Title: Ciliatine

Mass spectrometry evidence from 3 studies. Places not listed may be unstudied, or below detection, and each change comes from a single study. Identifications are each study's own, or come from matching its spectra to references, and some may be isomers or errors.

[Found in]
- blood plasma (Bos taurus) [1 study]
- uterine fluid (Bos taurus) [1 study]
- rumen fluid (Ovis aries) [1 study]

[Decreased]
- cows with metritis vs matched cows without metritis, on the day of metritis diagnosis [uterine fluid of Holstein dairy cows]: 2.6× (n=52)